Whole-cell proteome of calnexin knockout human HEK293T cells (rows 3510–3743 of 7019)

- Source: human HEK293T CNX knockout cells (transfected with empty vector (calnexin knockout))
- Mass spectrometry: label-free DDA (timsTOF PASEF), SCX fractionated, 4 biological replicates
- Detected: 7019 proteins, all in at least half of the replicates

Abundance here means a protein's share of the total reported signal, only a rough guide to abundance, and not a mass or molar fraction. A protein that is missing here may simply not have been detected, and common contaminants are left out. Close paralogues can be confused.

| symbol | accession | name | amount (ppm) |
| --- | --- | --- | --- |
| CPS1 | P31327 | Carbamoyl-phosphate synthase [ammonia], mitochondrial | 43 |
| SLC12A9 | Q9BXP2 | Solute carrier family 12 member 9 | 42 |
| SGPL1 | O95470 | Sphingosine-1-phosphate lyase 1 | 42 |
| BEND3 | Q5T5X7 | BEN domain-containing protein 3 | 42 |
| TTC33 | Q6PID6 | Tetratricopeptide repeat protein 33 | 42 |
| SNTB2 | Q13425 | Beta-2-syntrophin | 42 |
| UBXN6 | Q9BZV1 | UBX domain-containing protein 6 | 42 |
| PROSER1 | Q86XN7 | Proline and serine-rich protein 1 | 42 |
| TRAPPC12 | Q8WVT3 | Trafficking protein particle complex subunit 12 | 42 |
| OS9 | Q13438 | Protein OS-9 | 42 |
| SCO2 | O43819 | Protein SCO2 homolog, mitochondrial | 42 |
| SLC38A2 | Q96QD8 | Sodium-coupled neutral amino acid symporter 2 | 42 |
| POMP | Q9Y244 | Proteasome maturation protein | 42 |
| UBP1 | Q9NZI7 | Upstream-binding protein 1 | 42 |
| CYP51A1 | Q16850 | Lanosterol 14-alpha demethylase | 42 |
| UTP4 | Q969X6 | U3 small nucleolar RNA-associated protein 4 homolog | 42 |
| KNL1 | Q8NG31 | Outer kinetochore KNL1 complex subunit KNL1 | 42 |
| RNF41 | Q9H4P4 | E3 ubiquitin-protein ligase NRDP1 | 42 |
| ARFGEF2 | Q9Y6D5 | Brefeldin A-inhibited guanine nucleotide-exchange protein 2 | 42 |
| PDCD10 | Q9BUL8 | Programmed cell death protein 10 | 42 |
| NUCKS1 | Q9H1E3 | Nuclear ubiquitous casein and cyclin-dependent kinase substrate 1 | 42 |
| UBL7 | Q96S82 | Ubiquitin-like protein 7 | 42 |
| RMDN1 | Q96DB5 | Regulator of microtubule dynamics protein 1 | 42 |
| IFT22 | Q9H7X7 | Intraflagellar transport protein 22 homolog | 42 |
| PAXX | Q9BUH6 | Protein PAXX | 42 |
| KLC4 | Q9NSK0 | Kinesin light chain 4 | 42 |
| NAA30 | Q147X3 | N-alpha-acetyltransferase 30 | 42 |
| POGLUT2 | Q6UW63 | Protein O-glucosyltransferase 2 | 42 |
| HEXA | P06865 | Beta-hexosaminidase subunit alpha | 42 |
| WASHC2A | Q641Q2 | WASH complex subunit 2A | 42 |
| SUOX | P51687 | Sulfite oxidase, mitochondrial | 42 |
| RAVER2 | Q9HCJ3 | Ribonucleoprotein PTB-binding 2 | 42 |
| HASPIN | Q8TF76 | Serine/threonine-protein kinase haspin | 42 |
| TRMT10A | Q8TBZ6 | tRNA methyltransferase 10 homolog A | 42 |
| AIDA | Q96BJ3 | Axin interactor, dorsalization-associated protein | 42 |
| GTPBP10 | A4D1E9 | GTP-binding protein 10 | 42 |
| NIPBL | Q6KC79 | Nipped-B-like protein | 42 |
| ASCC2 | Q9H1I8 | Activating signal cointegrator 1 complex subunit 2 | 42 |
| STRIP1 | Q5VSL9 | Striatin-interacting protein 1 | 42 |
| PYURF | Q96I23 | Protein preY, mitochondrial | 42 |
| VPS72 | Q15906 | Vacuolar protein sorting-associated protein 72 homolog | 42 |
| VPS26C | O14972 | Vacuolar protein sorting-associated protein 26C | 42 |
| AURKB | Q96GD4 | Aurora kinase B | 42 |
| HARS2 | P49590 | Histidine--tRNA ligase, mitochondrial | 42 |
| RBP1 | P09455 | Retinol-binding protein 1 | 42 |
| SRC | P12931 | Proto-oncogene tyrosine-protein kinase Src | 42 |
| GPR89B/GPR89A | P0CG08 | Golgi pH regulator B | 42 |
| EXOC6 | Q8TAG9 | Exocyst complex component 6 | 42 |
| ZCCHC3 | Q9NUD5 | Zinc finger CCHC domain-containing protein 3 | 42 |
| METTL16 | Q86W50 | RNA N(6)-adenosine-methyltransferase METTL16 | 42 |
| MICU2 | Q8IYU8 | Calcium uptake protein 2, mitochondrial | 42 |
| SATB2 | Q9UPW6 | DNA-binding protein SATB2 | 42 |
| FSD1 | Q9BTV5 | Fibronectin type III and SPRY domain-containing protein 1 | 42 |
| CNPY3 | Q9BT09 | Protein canopy homolog 3 | 42 |
| INTS1 | Q8N201 | Integrator complex subunit 1 | 42 |
| RABGAP1 | Q9Y3P9 | Rab GTPase-activating protein 1 | 42 |
| NACA4P | Q9BZK3 | Putative nascent polypeptide-associated complex subunit alpha-like protein | 42 |
| MRPS5 | P82675 | Small ribosomal subunit protein uS5m | 42 |
| TSEN15 | Q8WW01 | tRNA-splicing endonuclease subunit Sen15 | 42 |
| PWP2 | Q15269 | Periodic tryptophan protein 2 homolog | 41 |
| CENPF | P49454 | Centromere protein F | 41 |
| NRF1 | Q16656 | Nuclear respiratory factor 1 | 41 |
| ABCC11 | Q96J66 | ATP-binding cassette sub-family C member 11 | 41 |
| CCDC32 | Q9BV29 | Coiled-coil domain-containing protein 32 | 41 |
| SURF2 | Q15527 | Surfeit locus protein 2 | 41 |
| SFXN3 | Q9BWM7 | Sideroflexin-3 | 41 |
| RRM2B | Q7LG56 | Ribonucleoside-diphosphate reductase subunit M2 B | 41 |
| TRAPPC6A | O75865 | Trafficking protein particle complex subunit 6A | 41 |
| GTF2A2 | P52657 | Transcription initiation factor IIA subunit 2 | 41 |
| ACTR5 | Q9H9F9 | Actin-related protein 5 | 41 |
| WDFY1 | Q8IWB7 | WD repeat and FYVE domain-containing protein 1 | 41 |
| C1orf122 | Q6ZSJ8 | Uncharacterized protein C1orf122 | 41 |
| TRIM26 | Q12899 | Tripartite motif-containing protein 26 | 41 |
| CHEK2 | O96017 | Serine/threonine-protein kinase Chk2 | 41 |
| MRPL58 | Q14197 | Large ribosomal subunit protein mL62 | 41 |
| HDAC8 | Q9BY41 | Histone deacetylase 8 | 41 |
| SETD7 | Q8WTS6 | Histone-lysine N-methyltransferase SETD7 | 41 |
| MEAF6 | Q9HAF1 | Chromatin modification-related protein MEAF6 | 41 |
| GALNT7 | Q86SF2 | N-acetylgalactosaminyltransferase 7 | 41 |
| MARK1 | Q9P0L2 | Serine/threonine-protein kinase MARK1 | 41 |
| ZBTB8OS | Q8IWT0 | Protein archease | 41 |
| HSD17B7 | P56937 | 3-keto-steroid reductase/17-beta-hydroxysteroid dehydrogenase 7 | 41 |
| CCNT1 | O60563 | Cyclin-T1 | 41 |
| SAMD4B | Q5PRF9 | Protein Smaug homolog 2 | 41 |
| RBM15 | Q96T37 | RNA-binding protein 15 | 41 |
| FBXO22 | Q8NEZ5 | F-box only protein 22 | 41 |
| COMMD3 | Q9UBI1 | COMM domain-containing protein 3 | 41 |
| NDUFAF4 | Q9P032 | NADH dehydrogenase [ubiquinone] 1 alpha subcomplex assembly factor 4 | 41 |
| GRK2 | P25098 | Beta-adrenergic receptor kinase 1 | 41 |
| TUBE1 | Q9UJT0 | Tubulin epsilon chain | 41 |
| STX6 | O43752 | Syntaxin-6 | 41 |
| COQ9 | O75208 | Ubiquinone biosynthesis protein COQ9, mitochondrial | 41 |
| BTN2A1 | Q7KYR7 | Butyrophilin subfamily 2 member A1 | 41 |
| MED24 | O75448 | Mediator of RNA polymerase II transcription subunit 24 | 41 |
| TBC1D9B | Q66K14 | TBC1 domain family member 9B | 41 |
| CTSC | P53634 | Dipeptidyl peptidase 1 | 41 |
| NOP53 | Q9NZM5 | Ribosome biogenesis protein NOP53 | 41 |
| RPS6KA1 | Q15418 | Ribosomal protein S6 kinase alpha-1 | 41 |
| KIDINS220 | Q9ULH0 | Kinase D-interacting substrate of 220 kDa | 41 |
| SLIT2 | O94813 | Slit homolog 2 protein | 41 |
| RAB39A | Q14964 | Ras-related protein Rab-39A | 41 |
| CASP7 | P55210 | Caspase-7 | 41 |
| TRIP4 | Q15650 | Activating signal cointegrator 1 | 41 |
| NIFK | Q9BYG3 | MKI67 FHA domain-interacting nucleolar phosphoprotein | 41 |
| NOP14 | P78316 | Nucleolar protein 14 | 41 |
| NDUFA7 | O95182 | NADH dehydrogenase [ubiquinone] 1 alpha subcomplex subunit 7 | 41 |
| PCCB | P05166 | Propionyl-CoA carboxylase beta chain, mitochondrial | 41 |
| ZNF131 | P52739 | Zinc finger protein 131 | 41 |
| ZFAND1 | Q8TCF1 | AN1-type zinc finger protein 1 | 41 |
| MINDY3 | Q9H8M7 | Ubiquitin carboxyl-terminal hydrolase MINDY-3 | 41 |
| BCKDHA | P12694 | 2-oxoisovalerate dehydrogenase subunit alpha, mitochondrial | 41 |
| WAC | Q9BTA9 | WW domain-containing adapter protein with coiled-coil | 41 |
| JUN | P05412 | Transcription factor Jun | 41 |
| WDCP | Q9H6R7 | WD repeat and coiled-coil-containing protein | 41 |
| MTMR1 | Q13613 | Phosphatidylinositol-3-phosphate phosphatase MTMR1 | 40 |
| MRPL33 | O75394 | Large ribosomal subunit protein bL33m | 40 |
| TIMM8A | O60220 | Mitochondrial import inner membrane translocase subunit Tim8 A | 40 |
| IP6K1 | Q92551 | Inositol hexakisphosphate kinase 1 | 40 |
| XXYLT1 | Q8NBI6 | Xyloside xylosyltransferase 1 | 40 |
| PIGT | Q969N2 | GPI-anchor transamidase component PIGT | 40 |
| FTSJ3 | Q8IY81 | pre-rRNA 2'-O-ribose RNA methyltransferase FTSJ3 | 40 |
| UTP15 | Q8TED0 | U3 small nucleolar RNA-associated protein 15 homolog | 40 |
| CACUL1 | Q86Y37 | CDK2-associated and cullin domain-containing protein 1 | 40 |
| CHMP7 | Q8WUX9 | Charged multivesicular body protein 7 | 40 |
| VIRMA | Q69YN4 | Protein virilizer homolog | 40 |
| RNF181 | Q9P0P0 | E3 ubiquitin-protein ligase RNF181 | 40 |
| CHUK | O15111 | Inhibitor of nuclear factor kappa-B kinase subunit alpha | 40 |
| MTMR14 | Q8NCE2 | Phosphatidylinositol-3,5-bisphosphate 3-phosphatase MTMR14 | 40 |
| ATP11C | Q8NB49 | Phospholipid-transporting ATPase IG | 40 |
| CEMIP2 | Q9UHN6 | Cell surface hyaluronidase CEMIP2 | 40 |
| ALAD | P13716 | Delta-aminolevulinic acid dehydratase | 40 |
| APBB2 | Q92870 | Amyloid beta precursor protein binding family B member 2 | 40 |
| WASHC5 | Q12768 | WASH complex subunit 5 | 40 |
| ZMYM3 | Q14202 | Zinc finger MYM-type protein 3 | 40 |
| BRK1 | Q8WUW1 | Protein BRICK1 | 40 |
| PGBD5 | Q8N414 | PiggyBac transposable element-derived protein 5 | 40 |
| DIMT1 | Q9UNQ2 | Dimethyladenosine transferase | 40 |
| HDHD3 | Q9BSH5 | Haloacid dehalogenase-like hydrolase domain-containing protein 3 | 40 |
| RB1 | P06400 | Retinoblastoma-associated protein | 40 |
| TNFAIP8 | O95379 | Tumor necrosis factor alpha-induced protein 8 | 40 |
| CEP97 | Q8IW35 | Centrosomal protein of 97 kDa | 40 |
| WDR36 | Q8NI36 | WD repeat-containing protein 36 | 40 |
| CPVL | Q9H3G5 | Probable serine carboxypeptidase CPVL | 40 |
| ZNF516 | Q92618 | Zinc finger protein 516 | 40 |
| Q6ZSR9 | Q6ZSR9 | Uncharacterized protein FLJ45252 | 40 |
| TRMT11 | Q7Z4G4 | tRNA (guanine(10)-N(2))-methyltransferase TRMT11 | 40 |
| COMMD8 | Q9NX08 | COMM domain-containing protein 8 | 40 |
| TRNAU1AP | Q9NX07 | tRNA selenocysteine 1-associated protein 1 | 40 |
| CDK5RAP1 | Q96SZ6 | Mitochondrial tRNA methylthiotransferase CDK5RAP1 | 40 |
| SESN2 | P58004 | Sestrin-2 | 40 |
| XIAP | P98170 | E3 ubiquitin-protein ligase XIAP | 40 |
| OTUD7B | Q6GQQ9 | OTU domain-containing protein 7B | 40 |
| GTF2H1 | P32780 | General transcription factor IIH subunit 1 | 40 |
| RHOC | P08134 | Rho-related GTP-binding protein RhoC | 40 |
| LASP1 | Q14847 | LIM and SH3 domain protein 1 | 40 |
| IQGAP3 | Q86VI3 | Ras GTPase-activating-like protein IQGAP3 | 40 |
| EXOC3 | O60645 | Exocyst complex component 3 | 40 |
| ATG16L1 | Q676U5 | Autophagy-related protein 16-1 | 40 |
| IRAK1 | P51617 | Interleukin-1 receptor-associated kinase 1 | 40 |
| FN3KRP | Q9HA64 | Ketosamine-3-kinase | 40 |
| RTKN | Q9BST9 | Rhotekin | 40 |
| CDK6 | Q00534 | Cyclin-dependent kinase 6 | 40 |
| RAB2B | Q8WUD1 | Ras-related protein Rab-2B | 40 |
| CKAP2L | Q8IYA6 | Cytoskeleton-associated protein 2-like | 40 |
| GIT2 | Q14161 | ARF GTPase-activating protein GIT2 | 40 |
| MTFR1L | Q9H019 | Mitochondrial fission regulator 1-like | 40 |
| TUBAL3 | A6NHL2 | Tubulin alpha chain-like 3 | 39 |
| AP3B1 | O00203 | AP-3 complex subunit beta-1 | 39 |
| NAA35 | Q5VZE5 | N-alpha-acetyltransferase 35, NatC auxiliary subunit | 39 |
| ZNF644 | Q9H582 | Zinc finger protein 644 | 39 |
| COG4 | Q9H9E3 | Conserved oligomeric Golgi complex subunit 4 | 39 |
| RABGGTB | P53611 | Geranylgeranyl transferase type-2 subunit beta | 39 |
| FKBP14 | Q9NWM8 | Peptidyl-prolyl cis-trans isomerase FKBP14 | 39 |
| ZNF629 | Q9UEG4 | Zinc finger protein 629 | 39 |
| HAUS7 | Q99871 | HAUS augmin-like complex subunit 7 | 39 |
| AP2S1 | P53680 | AP-2 complex subunit sigma | 39 |
| PDE6D | O43924 | Retinal rod rhodopsin-sensitive cGMP 3',5'-cyclic phosphodiesterase subunit delta | 39 |
| MVK | Q03426 | Mevalonate kinase | 39 |
| CCDC134 | Q9H6E4 | Coiled-coil domain-containing protein 134 | 39 |
| HERC1 | Q15751 | Probable E3 ubiquitin-protein ligase HERC1 | 39 |
| FAM91A1 | Q658Y4 | Protein FAM91A1 | 39 |
| MAP4K5 | Q9Y4K4 | Mitogen-activated protein kinase kinase kinase kinase 5 | 39 |
| CPT1A | P50416 | Carnitine O-palmitoyltransferase 1, liver isoform | 39 |
| NAPG | Q99747 | Gamma-soluble NSF attachment protein | 39 |
| RABGEF1 | Q9UJ41 | Rab5 GDP/GTP exchange factor | 39 |
| DAG1 | Q14118 | Dystroglycan 1 | 39 |
| ANAPC2 | Q9UJX6 | Anaphase-promoting complex subunit 2 | 39 |
| MOCS2 | O96007 | Molybdopterin synthase catalytic subunit | 39 |
| RNF126 | Q9BV68 | E3 ubiquitin-protein ligase RNF126 | 39 |
| ATL2 | Q8NHH9 | Atlastin-2 | 39 |
| KIF3A | Q9Y496 | Kinesin-like protein KIF3A | 39 |
| ACADVL | P49748 | Very long-chain specific acyl-CoA dehydrogenase, mitochondrial | 39 |
| EARS2 | Q5JPH6 | Nondiscriminating glutamyl-tRNA synthetase EARS2, mitochondrial | 39 |
| PRKAG1 | P54619 | 5'-AMP-activated protein kinase subunit gamma-1 | 39 |
| NOL8 | Q76FK4 | Nucleolar protein 8 | 39 |
| NRDE2 | Q9H7Z3 | Nuclear exosome regulator NRDE2 | 39 |
| MRPS18C | Q9Y3D5 | Small ribosomal subunit protein bS18m | 39 |
| TFB1M | Q8WVM0 | Dimethyladenosine transferase 1, mitochondrial | 39 |
| ZC3H7A | Q8IWR0 | Zinc finger CCCH domain-containing protein 7A | 39 |
| DENND4C | Q5VZ89 | DENN domain-containing protein 4C | 39 |
| KCTD15 | Q96SI1 | BTB/POZ domain-containing protein KCTD15 | 39 |
| TSEN34 | Q9BSV6 | tRNA-splicing endonuclease subunit Sen34 | 39 |
| P3H3 | Q8IVL6 | Prolyl 3-hydroxylase 3 | 39 |
| RABEPK | Q7Z6M1 | Rab9 effector protein with kelch motifs | 39 |
| CHLSN | Q9BRJ6 | Protein cholesin | 39 |
| GSN | P06396 | Gelsolin | 39 |
| AHCTF1 | Q8WYP5 | Protein ELYS | 39 |
| SRXN1 | Q9BYN0 | Sulfiredoxin-1 | 39 |
| CUTC | Q9NTM9 | Copper homeostasis protein cutC homolog | 39 |
| SH3GLB2 | Q9NR46 | Endophilin-B2 | 39 |
| NBR1 | Q14596 | Next to BRCA1 gene 1 protein | 39 |
| MIOS | Q9NXC5 | GATOR2 complex protein MIOS | 39 |
| SQLE | Q14534 | Squalene monooxygenase | 39 |
| KCTD17 | Q8N5Z5 | BTB/POZ domain-containing protein KCTD17 | 39 |
| FTSJ1 | Q9UET6 | tRNA (cytidine(32)/guanosine(34)-2'-O)-methyltransferase | 38 |
| MMTAG2 | Q9BU76 | Multiple myeloma tumor-associated protein 2 | 38 |
| ATP6V0D2 | Q8N8Y2 | V-type proton ATPase subunit d 2 | 38 |
| EIPR1 | Q53HC9 | EARP and GARP complex-interacting protein 1 | 38 |
| ATRIP | Q8WXE1 | ATR-interacting protein | 38 |
| SHTN1 | A0MZ66 | Shootin-1 | 38 |
| CACHD1 | Q5VU97 | VWFA and cache domain-containing protein 1 | 38 |
| NDUFA6 | P56556 | NADH dehydrogenase [ubiquinone] 1 alpha subcomplex subunit 6 | 38 |
| CCNB2 | O95067 | G2/mitotic-specific cyclin-B2 | 38 |
| UBE4A | Q14139 | Ubiquitin conjugation factor E4 A | 38 |
| WASF1 | Q92558 | Actin-binding protein WASF1 | 38 |
| SCO1 | O75880 | Protein SCO1 homolog, mitochondrial | 38 |
| LPP | Q93052 | Lipoma-preferred partner | 38 |
| BUB1 | O43683 | Mitotic checkpoint serine/threonine-protein kinase BUB1 | 38 |
| GMEB2 | Q9UKD1 | Glucocorticoid modulatory element-binding protein 2 | 38 |
| DNTTIP2 | Q5QJE6 | Deoxynucleotidyltransferase terminal-interacting protein 2 | 38 |
| ANXA4 | P09525 | Annexin A4 | 38 |
| INTS13 | Q9NVM9 | Integrator complex subunit 13 | 38 |
| SLU7 | O95391 | Pre-mRNA-splicing factor SLU7 | 38 |
| VPS41 | P49754 | Vacuolar protein sorting-associated protein 41 homolog | 38 |